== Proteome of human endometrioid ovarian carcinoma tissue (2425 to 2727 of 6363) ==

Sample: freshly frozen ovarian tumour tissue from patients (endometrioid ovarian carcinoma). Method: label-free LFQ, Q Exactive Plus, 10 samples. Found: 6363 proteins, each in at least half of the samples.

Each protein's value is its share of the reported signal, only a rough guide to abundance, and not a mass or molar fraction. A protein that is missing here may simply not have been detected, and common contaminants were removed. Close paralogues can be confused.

Protein phosphatase 1H (PPM1H) [Q9ULR3]: 33 ppm; WD repeat-containing protein 5 (WDR5) [P61964]: 33 ppm; MOB kinase activator 1A (MOB1A) [Q9H8S9]: 33 ppm; Dynactin subunit 4 (DCTN4) [Q9UJW0]: 33 ppm; Inter-alpha-trypsin inhibitor heavy chain H3 (ITIH3) [Q06033]: 33 ppm; WD repeat-containing protein 82 (WDR82) [Q6UXN9]: 33 ppm; Poly(A) polymerase alpha (PAPOLA) [P51003]: 33 ppm; Gamma-taxilin (TXLNG) [Q9NUQ3]: 33 ppm; Acid sphingomyelinase-like phosphodiesterase 3b (SMPDL3B) [Q92485]: 33 ppm; Peptidyl-glycine alpha-amidating monooxygenase (PAM) [P19021]: 33 ppm; dCTP pyrophosphatase 1 (DCTPP1) [Q9H773]: 33 ppm; Nuclear pore complex protein Nup85 (NUP85) [Q9BW27]: 33 ppm; RNA binding motif protein, X-linked-like-1 (RBMXL1) [Q96E39]: 33 ppm; Apolipoprotein C-III (APOC3) [P02656]: 33 ppm; Plasma membrane calcium-transporting ATPase 1 (ATP2B1) [P20020]: 33 ppm; N-alpha-acetyltransferase 10 (NAA10) [P41227]: 33 ppm; Protein CutA (CUTA) [O60888]: 33 ppm; Sorting nexin-3 (SNX3) [O60493]: 33 ppm.
Cytochrome c oxidase subunit 6A1, mitochondrial (COX6A1) [P12074]: 33 ppm; Conserved oligomeric Golgi complex subunit 2 (COG2) [Q14746]: 33 ppm; BAG family molecular chaperone regulator 3 (BAG3) [O95817]: 33 ppm; Uroporphyrinogen decarboxylase (UROD) [P06132]: 32 ppm; Melanoma inhibitory activity protein 2 (MIA2) [Q96PC5]: 32 ppm; Adenosine deaminase (ADA) [P00813]: 32 ppm; Lysosomal acid glucosylceramidase (GBA1) [P04062]: 32 ppm; Haptoglobin-related protein (HPR) [P00739]: 32 ppm; Rab GTPase-activating protein 1 (RABGAP1) [Q9Y3P9]: 32 ppm; Sorting nexin-27 (SNX27) [Q96L92]: 32 ppm; Serine/threonine-protein kinase 4 (STK4) [Q13043]: 32 ppm; Striatin-3 (STRN3) [Q13033]: 32 ppm; Nuclear inhibitor of protein phosphatase 1 (PPP1R8) [Q12972]: 32 ppm; Tubulin gamma-1 chain (TUBG1/TUBG2) [P23258]: 32 ppm; GTP-binding protein Rheb (RHEB) [Q15382]: 32 ppm; Trans-Golgi network integral membrane protein 2 (TGOLN2) [O43493]: 32 ppm; Beta-1-syntrophin (SNTB1) [Q13884]: 32 ppm; Vacuolar protein-sorting-associated protein 36 (VPS36) [Q86VN1]: 32 ppm.
Titin (TTN) [Q8WZ42]: 32 ppm; Geranylgeranyl transferase type-2 subunit alpha (RABGGTA) [Q92696]: 32 ppm; Nestin (NES) [P48681]: 32 ppm; Endophilin-A2 (SH3GL1) [Q99961]: 32 ppm; N-alpha-acetyltransferase 50 (NAA50) [Q9GZZ1]: 32 ppm; Protein mono-ADP-ribosyltransferase PARP14 (PARP14) [Q460N5]: 32 ppm; Cleavage stimulation factor subunit 1 (CSTF1) [Q05048]: 32 ppm; Epidermal growth factor receptor substrate 15 (EPS15) [P42566]: 32 ppm; VPS35 endosomal protein-sorting factor-like (VPS35L) [Q7Z3J2]: 32 ppm; NADH dehydrogenase [ubiquinone] 1 beta subcomplex subunit 4 (NDUFB4) [O95168]: 32 ppm; F-actin-uncapping protein LRRC16A (CARMIL1) [Q5VZK9]: 32 ppm; Spartin (SPART) [Q8N0X7]: 32 ppm; Small ribosomal subunit protein mS27 (MRPS27) [Q92552]: 32 ppm; Pseudouridine-5'-phosphatase (PUDP) [Q08623]: 32 ppm; Prefoldin subunit 2 (PFDN2) [Q9UHV9]: 32 ppm; Striatin (STRN) [O43815]: 32 ppm; Thrombospondin type-1 domain-containing protein 4 (THSD4) [Q6ZMP0]: 32 ppm; Transcription factor p65 (RELA) [Q04206]: 32 ppm.
Protein phosphatase 1A (PPM1A) [P35813]: 32 ppm; Probable bifunctional dTTP/UTP pyrophosphatase/methyltransferase protein (ASMTL) [O95671]: 32 ppm; Coiled-coil domain-containing protein 25 (CCDC25) [Q86WR0]: 32 ppm; Nucleolar complex protein 3 homolog (NOC3L) [Q8WTT2]: 32 ppm; C-Jun-amino-terminal kinase-interacting protein 4 (SPAG9) [O60271]: 32 ppm; Thioredoxin-related transmembrane protein 4 (TMX4) [Q9H1E5]: 32 ppm; V-type proton ATPase 116 kDa subunit a 1 (ATP6V0A1) [Q93050]: 32 ppm; Splicing factor 3B subunit 6 (SF3B6) [Q9Y3B4]: 31 ppm; tRNA N6-adenosine threonylcarbamoyltransferase (OSGEP) [Q9NPF4]: 31 ppm; Geranylgeranyl pyrophosphate synthase (GGPS1) [O95749]: 31 ppm; Golgi integral membrane protein 4 (GOLIM4) [O00461]: 31 ppm; Cartilage oligomeric matrix protein (COMP) [P49747]: 31 ppm; Carbonic anhydrase-related protein (CA8) [P35219]: 31 ppm; Protein phosphatase 1B (PPM1B) [O75688]: 31 ppm; Phosphoglucomutase-like protein 5 (PGM5) [Q15124]: 31 ppm; Unconventional myosin-Vb (MYO5B) [Q9ULV0]: 31 ppm; Epidermal growth factor receptor kinase substrate 8 (EPS8) [Q12929]: 31 ppm; Beta-catenin-like protein 1 (CTNNBL1) [Q8WYA6]: 31 ppm.
POTE ankyrin domain family member E (POTEE/POTEF/POTEI) [Q6S8J3]: 31 ppm; NADH-cytochrome b5 reductase 2 (CYB5R2) [Q6BCY4]: 31 ppm; WD repeat-containing protein 18 (WDR18) [Q9BV38]: 31 ppm; Dehydrogenase/reductase SDR family member 1 (DHRS1) [Q96LJ7]: 31 ppm; DEP domain-containing mTOR-interacting protein (DEPTOR) [Q8TB45]: 31 ppm; Four and a half LIM domains protein 3 (FHL3) [Q13643]: 31 ppm; Gasdermin-D (GSDMD) [P57764]: 31 ppm; Ribosome biogenesis regulatory protein homolog (RRS1) [Q15050]: 31 ppm; Wolframin (WFS1) [O76024]: 31 ppm; Oligoribonuclease, mitochondrial (REXO2) [Q9Y3B8]: 31 ppm; Importin subunit alpha-4 (KPNA3) [O00505]: 31 ppm; Guanine nucleotide-exchange factor SEC12 (PREB) [Q9HCU5]: 31 ppm; Latent-transforming growth factor beta-binding protein 4 (LTBP4) [Q8N2S1]: 31 ppm; Transcription and mRNA export factor ENY2 (ENY2) [Q9NPA8]: 31 ppm; Lysosomal alpha-mannosidase (MAN2B1) [O00754]: 31 ppm; Fragile X messenger ribonucleoprotein 1 (FMR1) [Q06787]: 31 ppm; Protein MIX23 (MIX23) [Q4VC31]: 31 ppm; Coxsackievirus and adenovirus receptor (CXADR) [P78310]: 31 ppm.
Beta-1,4-galactosyltransferase 1 (B4GALT1) [P15291]: 31 ppm; Translation initiation factor eIF2B subunit alpha (EIF2B1) [Q14232]: 31 ppm; Lysosomal acid phosphatase (ACP2) [P11117]: 31 ppm; Transportin-3 (TNPO3) [Q9Y5L0]: 31 ppm; Centromere/kinetochore protein zw10 homolog (ZW10) [O43264]: 31 ppm; Integrin-linked kinase-associated serine/threonine phosphatase 2C (ILKAP) [Q9H0C8]: 31 ppm; Parathymosin (PTMS) [P20962]: 31 ppm; Protein dpy-30 homolog (DPY30) [Q9C005]: 31 ppm; Dual specificity protein phosphatase 23 (DUSP23) [Q9BVJ7]: 31 ppm; GPI-anchor transamidase component PIGT (PIGT) [Q969N2]: 31 ppm; Guanine nucleotide-binding protein-like 3 (GNL3) [Q9BVP2]: 31 ppm; Brefeldin A-inhibited guanine nucleotide-exchange protein 2 (ARFGEF2) [Q9Y6D5]: 30 ppm; Muscleblind-like protein 1 (MBNL1) [Q9NR56]: 30 ppm; Toll-interacting protein (TOLLIP) [Q9H0E2]: 30 ppm; von Willebrand factor A domain-containing protein 1 (VWA1) [Q6PCB0]: 30 ppm; PRKC apoptosis WT1 regulator protein (PAWR) [Q96IZ0]: 30 ppm; Large ribosomal subunit protein uL14m (MRPL14) [Q6P1L8]: 30 ppm; Sterol-4-alpha-carboxylate 3-dehydrogenase, decarboxylating (NSDHL) [Q15738]: 30 ppm.
Acetyl-coenzyme A synthetase 2-like, mitochondrial (ACSS1) [Q9NUB1]: 30 ppm; Nuclear ubiquitous casein and cyclin-dependent kinase substrate 1 (NUCKS1) [Q9H1E3]: 30 ppm; GDP-fucose protein O-fucosyltransferase 1 (POFUT1) [Q9H488]: 30 ppm; Probable rRNA-processing protein EBP2 (EBNA1BP2) [Q99848]: 30 ppm; Lipolysis-stimulated lipoprotein receptor (LSR) [Q86X29]: 30 ppm; Prostaglandin G/H synthase 1 (PTGS1) [P23219]: 30 ppm; Ubiquitin carboxyl-terminal hydrolase 10 (USP10) [Q14694]: 30 ppm; Calcium uniporter protein, mitochondrial (MCU) [Q8NE86]: 30 ppm; Hexokinase-3 (HK3) [P52790]: 30 ppm; Protein ELYS (AHCTF1) [Q8WYP5]: 30 ppm; Neutral cholesterol ester hydrolase 1 (NCEH1) [Q6PIU2]: 30 ppm; Immunoglobulin heavy variable 3-49 (IGHV3-49) [A0A0A0MS15]: 30 ppm; Transmembrane protein 87A (TMEM87A) [Q8NBN3]: 30 ppm; Alpha-ketoglutarate-dependent dioxygenase FTO (FTO) [Q9C0B1]: 30 ppm; SWI/SNF-related matrix-associated actin-dependent regulator of chromatin subfamily E member 1 (SMARCE1) [Q969G3]: 30 ppm; Integrin beta-5 (ITGB5) [P18084]: 30 ppm; Cleavage and polyadenylation specificity factor subunit 1 (CPSF1) [Q10570]: 30 ppm; Fibronectin type-III domain-containing protein 3A (FNDC3A) [Q9Y2H6]: 30 ppm.
Thiopurine S-methyltransferase (TPMT) [P51580]: 30 ppm; Ubiquitin carboxyl-terminal hydrolase 47 (USP47) [Q96K76]: 30 ppm; 1-phosphatidylinositol 4,5-bisphosphate phosphodiesterase gamma-2 (PLCG2) [P16885]: 30 ppm; Acireductone dioxygenase (ADI1) [Q9BV57]: 29 ppm; UDP-N-acetylglucosamine--peptide N-acetylglucosaminyltransferase 110 kDa subunit (OGT) [O15294]: 29 ppm; Ubiquitin-conjugating enzyme E2 Z (UBE2Z) [Q9H832]: 29 ppm; Large ribosomal subunit protein uL1m (MRPL1) [Q9BYD6]: 29 ppm; Vacuolar protein sorting-associated protein 26B (VPS26B) [Q4G0F5]: 29 ppm; DNA replication licensing factor MCM5 (MCM5) [P33992]: 29 ppm; Scaffold attachment factor B2 (SAFB2) [Q14151]: 29 ppm; DBIRD complex subunit ZNF326 (ZNF326) [Q5BKZ1]: 29 ppm; Golgin subfamily A member 5 (GOLGA5) [Q8TBA6]: 29 ppm; Serine/threonine-protein phosphatase 6 regulatory subunit 3 (PPP6R3) [Q5H9R7]: 29 ppm; Na(+)/H(+) exchange regulatory cofactor NHE-RF2 (NHERF2) [Q15599]: 29 ppm; Chromobox protein homolog 1 (CBX1) [P83916]: 29 ppm; NADH dehydrogenase [ubiquinone] iron-sulfur protein 6, mitochondrial (NDUFS6) [O75380]: 29 ppm; Ubiquitin conjugation factor E4 A (UBE4A) [Q14139]: 29 ppm; Regulator of microtubule dynamics protein 3 (RMDN3) [Q96TC7]: 29 ppm.
RNA-binding protein 26 (RBM26) [Q5T8P6]: 29 ppm; Nuclear RNA export factor 1 (NXF1) [Q9UBU9]: 29 ppm; Ubiquitin-like modifier-activating enzyme 5 (UBA5) [Q9GZZ9]: 29 ppm; Ras-related protein Rab-27A (RAB27A) [P51159]: 29 ppm; Envoplakin (EVPL) [Q92817]: 29 ppm; Melanoma-associated antigen D2 (MAGED2) [Q9UNF1]: 29 ppm; Ferrochelatase, mitochondrial (FECH) [P22830]: 29 ppm; Cell surface glycoprotein MUC18 (MCAM) [P43121]: 29 ppm; Microsomal glutathione S-transferase 2 (MGST2) [Q99735]: 29 ppm; ATP-dependent clpX-like chaperone, mitochondrial (CLPX) [O76031]: 29 ppm; Protocadherin-7 (PCDH7) [O60245]: 29 ppm; Ketosamine-3-kinase (FN3KRP) [Q9HA64]: 29 ppm; Probable cysteine--tRNA ligase, mitochondrial (CARS2) [Q9HA77]: 29 ppm; Nucleoporin Nup37 (NUP37) [Q8NFH4]: 29 ppm; Ras-related protein R-Ras (RRAS) [P10301]: 29 ppm; Protein SCO1 homolog, mitochondrial (SCO1) [O75880]: 28 ppm; Torsin-1A-interacting protein 2 (TOR1AIP2) [Q8NFQ8]: 28 ppm; ATP-dependent RNA helicase DHX29 (DHX29) [Q7Z478]: 28 ppm.
Glutaryl-CoA dehydrogenase, mitochondrial (GCDH) [Q92947]: 28 ppm; Elongation factor-like GTPase 1 (EFL1) [Q7Z2Z2]: 28 ppm; Liver carboxylesterase 1 (CES1) [P23141]: 28 ppm; HLA class II histocompatibility antigen, DM alpha chain (HLA-DMA) [P28067]: 28 ppm; LanC-like protein 2 (LANCL2) [Q9NS86]: 28 ppm; RNA 2'-O-methyltransferase FBLL1 (FBLL1) [A6NHQ2]: 28 ppm; NAD kinase 2, mitochondrial (NADK2) [Q4G0N4]: 28 ppm; Phytanoyl-CoA dioxygenase domain-containing protein 1 (PHYHD1) [Q5SRE7]: 28 ppm; 1-phosphatidylinositol 4,5-bisphosphate phosphodiesterase eta-1 (PLCH1) [Q4KWH8]: 28 ppm; Methylosome protein WDR77 (WDR77) [Q9BQA1]: 28 ppm; Transcriptional repressor p66-beta (GATAD2B) [Q8WXI9]: 28 ppm; YTH domain-containing family protein 3 (YTHDF3) [Q7Z739]: 28 ppm; Nischarin (NISCH) [Q9Y2I1]: 28 ppm; Pumilio homolog 3 (PUM3) [Q15397]: 28 ppm; Son of sevenless homolog 1 (SOS1) [Q07889]: 28 ppm; Factor VII-activating protease (HABP2) [Q14520]: 28 ppm; Neutrophil elastase (ELANE) [P08246]: 28 ppm; Selenocysteine-specific elongation factor (EEFSEC) [P57772]: 28 ppm.
Protein disulfide isomerase CRELD2 (CRELD2) [Q6UXH1]: 28 ppm; Septin-6 (SEPTIN6) [Q14141]: 28 ppm; Syntaxin-4 (STX4) [Q12846]: 28 ppm; Acetoacetyl-CoA synthetase (AACS) [Q86V21]: 28 ppm; GPI-anchor transamidase component PIGS (PIGS) [Q96S52]: 28 ppm; Serine/threonine-protein kinase MARK2 (MARK2) [Q7KZI7]: 28 ppm; Tubulin alpha-1C chain (TUBA1C) [Q9BQE3]: 28 ppm; Tripartite motif-containing protein 2 (TRIM2) [Q9C040]: 28 ppm; Guanine nucleotide-binding protein G(i) subunit alpha-1 (GNAI1) [P63096]: 28 ppm; Peptidyl-prolyl cis-trans isomerase FKBP11 (FKBP11) [Q9NYL4]: 28 ppm; Lysosomal cobalamin transport escort protein LMBD1 (LMBRD1) [Q9NUN5]: 28 ppm; Pleckstrin homology domain-containing family S member 1 (PLEKHS1) [Q5SXH7]: 28 ppm; Ras-related protein Rab-13 (RAB13) [P51153]: 28 ppm; Nucleoporin p54 (NUP54) [Q7Z3B4]: 28 ppm; Cytosolic Fe-S cluster assembly factor NUBP2 (NUBP2) [Q9Y5Y2]: 28 ppm; Conserved oligomeric Golgi complex subunit 3 (COG3) [Q96JB2]: 28 ppm; Semaphorin-4A (SEMA4A) [Q9H3S1]: 28 ppm; Dynactin subunit 3 (DCTN3) [O75935]: 28 ppm.
Splicing factor 45 (RBM17) [Q96I25]: 28 ppm; Elongator complex protein 1 (ELP1) [O95163]: 28 ppm; 45 kDa calcium-binding protein (SDF4) [Q9BRK5]: 28 ppm; Allograft inflammatory factor 1 (AIF1) [P55008]: 28 ppm; Transforming growth factor beta-1-induced transcript 1 protein (TGFB1I1) [O43294]: 27 ppm; Cleavage stimulation factor subunit 3 (CSTF3) [Q12996]: 27 ppm; Nuclear factor 1 X-type (NFIX) [Q14938]: 27 ppm; Oxygen-dependent coproporphyrinogen-III oxidase, mitochondrial (CPOX) [P36551]: 27 ppm; E3 ubiquitin-protein ligase UHRF2 (UHRF2) [Q96PU4]: 27 ppm; U4/U6 small nuclear ribonucleoprotein Prp3 (PRPF3) [O43395]: 27 ppm; Hydrocephalus-inducing protein homolog (HYDIN) [Q4G0P3]: 27 ppm; Actin-binding LIM protein 1 (ABLIM1) [O14639]: 27 ppm; Calcium-transporting ATPase type 2C member 1 (ATP2C1) [P98194]: 27 ppm; Succinate dehydrogenase cytochrome b560 subunit, mitochondrial (SDHC) [Q99643]: 27 ppm; Oxidation resistance protein 1 (OXR1) [Q8N573]: 27 ppm; GRIP and coiled-coil domain-containing protein 2 (GCC2) [Q8IWJ2]: 27 ppm; GTPase IMAP family member 4 (GIMAP4) [Q9NUV9]: 27 ppm; NADH dehydrogenase [ubiquinone] flavoprotein 3, mitochondrial (NDUFV3) [P56181]: 27 ppm.
Mitochondrial glutamate carrier 1 (SLC25A22) [Q9H936]: 27 ppm; UDP-N-acetylhexosamine pyrophosphorylase (UAP1) [Q16222]: 27 ppm; SPRY domain-containing protein 4 (SPRYD4) [Q8WW59]: 27 ppm; NADH dehydrogenase [ubiquinone] 1 beta subcomplex subunit 11, mitochondrial (NDUFB11) [Q9NX14]: 27 ppm; E3 ubiquitin-protein ligase TRIM21 (TRIM21) [P19474]: 27 ppm; Regulator of microtubule dynamics protein 1 (RMDN1) [Q96DB5]: 27 ppm; Electrogenic aspartate/glutamate antiporter SLC25A12, mitochondrial (SLC25A12) [O75746]: 27 ppm; Attractin (ATRN) [O75882]: 27 ppm; TBC1 domain family member 4 (TBC1D4) [O60343]: 27 ppm; N-acetyltaurine hydrolase (PTER) [Q96BW5]: 27 ppm; 2',5'-phosphodiesterase 12 (PDE12) [Q6L8Q7]: 27 ppm; Vitamin K epoxide reductase complex subunit 1 (VKORC1) [Q9BQB6]: 27 ppm; Protein HID1 (HID1) [Q8IV36]: 27 ppm; Galactokinase (GALK1) [P51570]: 27 ppm; Raftlin (RFTN1) [Q14699]: 27 ppm; Serine--tRNA ligase, mitochondrial (SARS2) [Q9NP81]: 27 ppm; Serum amyloid A-4 protein (SAA4) [P35542]: 27 ppm; Zinc transporter SLC39A7 (SLC39A7) [Q92504]: 27 ppm.
Proline-rich protein 14 (PRR14) [Q9BWN1]: 27 ppm; Ragulator complex protein LAMTOR2 (LAMTOR2) [Q9Y2Q5]: 27 ppm; Rab3 GTPase-activating protein catalytic subunit (RAB3GAP1) [Q15042]: 27 ppm; Protoporphyrinogen oxidase (PPOX) [P50336]: 27 ppm; Helicase MOV-10 (MOV10) [Q9HCE1]: 27 ppm; Copper chaperone for superoxide dismutase (CCS) [O14618]: 27 ppm; Nucleoporin NUP188 (NUP188) [Q5SRE5]: 27 ppm; FUN14 domain-containing protein 2 (FUNDC2) [Q9BWH2]: 27 ppm; Interferon-induced protein with tetratricopeptide repeats 5 (IFIT5) [Q13325]: 27 ppm; Endonuclease domain-containing 1 protein (ENDOD1) [O94919]: 27 ppm; Activating signal cointegrator 1 complex subunit 3 (ASCC3) [Q8N3C0]: 27 ppm; Zinc finger protein 185 (ZNF185) [O15231]: 27 ppm; Laminin subunit gamma-2 (LAMC2) [Q13753]: 27 ppm; Thyroxine-binding globulin (SERPINA7) [P05543]: 27 ppm; Oxysterol-binding protein-related protein 8 (OSBPL8) [Q9BZF1]: 27 ppm; Coiled-coil domain-containing protein 124 (CCDC124) [Q96CT7]: 27 ppm; Peflin (PEF1) [Q9UBV8]: 27 ppm; Maleylacetoacetate isomerase (GSTZ1) [O43708]: 27 ppm.
DCN1-like protein 1 (DCUN1D1) [Q96GG9]: 27 ppm; Mitochondrial fission regulator 1-like (MTFR1L) [Q9H019]: 27 ppm; Transmembrane emp24 domain-containing protein 1 (TMED1) [Q13445]: 27 ppm; Gamma-soluble NSF attachment protein (NAPG) [Q99747]: 27 ppm; Serine/threonine-protein kinase 3 (STK3) [Q13188]: 27 ppm; Ribonucleoside-diphosphate reductase subunit M2 B (RRM2B) [Q7LG56]: 26 ppm; DNA-directed RNA polymerases I, II, and III subunit RPABC3 (POLR2H) [P52434]: 26 ppm; Guanine nucleotide-binding protein G(I)/G(S)/G(O) subunit gamma-5 (GNG5) [P63218]: 26 ppm; Alpha-1,3-mannosyl-glycoprotein 2-beta-N-acetylglucosaminyltransferase (MGAT1) [P26572]: 26 ppm; Actin-binding protein WASF2 (WASF2) [Q9Y6W5]: 26 ppm; Armadillo repeat-containing X-linked protein 3 (ARMCX3) [Q9UH62]: 26 ppm; MICOS complex subunit MIC26 (APOO) [Q9BUR5]: 26 ppm; E3 ubiquitin-protein ligase TRIP12 (TRIP12) [Q14669]: 26 ppm; Glutathione S-transferase A2 (GSTA2/GSTA1) [P09210]: 26 ppm; Outer mitochondrial transmembrane helix translocase (ATAD1) [Q8NBU5]: 26 ppm; Sorbin and SH3 domain-containing protein 1 (SORBS1) [Q9BX66]: 26 ppm; NBAS subunit of NRZ tethering complex (NBAS) [A2RRP1]: 26 ppm; Queuosine 5'-phosphate N-glycosylase/hydrolase (QNG1) [Q5T6V5]: 26 ppm.
Beta/gamma crystallin domain-containing protein 1 (CRYBG1) [Q9Y4K1]: 26 ppm; Chaperone Ric-8A (RIC8A) [Q9NPQ8]: 26 ppm; Ras-related GTP-binding protein C (RRAGC/RRAGD) [Q9HB90]: 26 ppm; Golgi-associated plant pathogenesis-related protein 1 (GLIPR2) [Q9H4G4]: 26 ppm; Sideroflexin-2 (SFXN2) [Q96NB2]: 26 ppm; ADP-ribose glycohydrolase MACROD1 (MACROD1) [Q9BQ69]: 26 ppm; SWI/SNF complex subunit SMARCC1 (SMARCC1) [Q92922]: 26 ppm; Serine beta-lactamase-like protein LACTB, mitochondrial (LACTB) [P83111]: 26 ppm; RNA helicase aquarius (AQR) [O60306]: 26 ppm; Protein transport protein Sec24A (SEC24A) [O95486]: 26 ppm; SLC35A4 upstream open reading frame protein (SLC35A4) [L0R6Q1]: 26 ppm; Scavenger receptor cysteine-rich domain-containing protein DMBT1 (DMBT1) [Q9UGM3]: 26 ppm; NADH dehydrogenase [ubiquinone] 1 beta subcomplex subunit 1 (NDUFB1) [O75438]: 26 ppm; BAG family molecular chaperone regulator 2 (BAG2) [O95816]: 26 ppm; A-kinase anchor protein 13 (AKAP13) [Q12802]: 26 ppm; BUB3-interacting and GLEBS motif-containing protein ZNF207 (ZNF207) [O43670]: 26 ppm; Nucleoplasmin-3 (NPM3) [O75607]: 26 ppm; Coiled-coil domain-containing protein 22 (CCDC22) [O60826]: 26 ppm.
Protein CLEC16A (CLEC16A) [Q2KHT3]: 26 ppm; Vacuolar protein sorting-associated protein 16 homolog (VPS16) [Q9H269]: 26 ppm; Caveolae-associated protein 2 (CAVIN2) [O95810]: 26 ppm; Sortilin (SORT1) [Q99523]: 26 ppm; Cell growth-regulating nucleolar protein (LYAR) [Q9NX58]: 26 ppm; Caspase-6 (CASP6) [P55212]: 26 ppm; Ribulose-phosphate 3-epimerase (RPE/RPEL1) [Q96AT9]: 26 ppm; Ral GTPase-activating protein subunit beta (RALGAPB) [Q86X10]: 26 ppm; Protein AHNAK2 (AHNAK2) [Q8IVF2]: 26 ppm; AMP deaminase 2 (AMPD2) [Q01433]: 26 ppm; Amine oxidase [copper-containing] 3 (AOC3) [Q16853]: 26 ppm; Transmembrane protein 263 (TMEM263) [Q8WUH6]: 26 ppm; H/ACA ribonucleoprotein complex subunit 2 (NHP2) [Q9NX24]: 26 ppm; Endoribonuclease LACTB2 (LACTB2) [Q53H82]: 26 ppm; Pseudouridylate synthase 1 homolog (PUS1) [Q9Y606]: 26 ppm.